# HexCer 18:0;O2/24:0

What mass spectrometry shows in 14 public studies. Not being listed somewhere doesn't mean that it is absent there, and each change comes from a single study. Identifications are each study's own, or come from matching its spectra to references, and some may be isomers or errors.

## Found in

* blood plasma (Homo sapiens)	2 studies
* basal ganglia (Mus musculus)	2 studies
* cerebellum (Mus musculus)	2 studies
* hypothalamus (Mus musculus)	2 studies
* medulla (Mus musculus)	2 studies
* midbrain (Mus musculus)	2 studies
* pons (Mus musculus)	2 studies
* thalamus (Mus musculus)	2 studies
* liver (Homo sapiens)	1 study
* urine (Homo sapiens)	1 study
* superior frontal white matter (Homo sapiens)	1 study
* superior parietal white matter (Homo sapiens)	1 study
* MIA PaCa-2 cells (Homo sapiens)	1 study
* dorsolateral prefrontal cortex (Homo sapiens)	1 study
* brain (Mesocricetus auratus)	1 study
* brain (Mus musculus)	1 study
* RAW264.7 cells (Mus musculus)	1 study
* cerebral cortex (Mus musculus)	1 study
* hippocampus (Mus musculus)	1 study
* olfactory bulb (Mus musculus)	1 study
* inguinal adipose tissue (Mus musculus)	1 study
* liver (Mus musculus)	1 study
* liver tumor (Mus musculus)	1 study
* bone marrow-derived macrophages (Mus musculus)	1 study

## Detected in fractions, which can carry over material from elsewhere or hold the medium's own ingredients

* RAW264.7 cells, dense microsomes (Mus musculus)	1 study
* RAW264.7 cells, mitochondria (Mus musculus)	1 study
* RAW264.7 cells, nucleus (Mus musculus)	1 study
* RAW264.7 cells, plasma membrane (Mus musculus)	1 study
* skeletal muscle, mitochondria (Mus musculus)	1 study

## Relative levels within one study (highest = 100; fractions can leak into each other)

* Mus musculus: medulla 100, pons 89, cerebellum 46, thalamus 43, down to olfactory bulb 9

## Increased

* bone marrow-derived macrophages from mice | LPS plus IFNγ vs untreated | 6.1-fold (n=4)

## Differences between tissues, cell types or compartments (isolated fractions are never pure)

* brain regions of 92-week-old wild-type C57BL/6N mice | cerebellum vs cerebral cortex | 2.8-fold higher (n=16)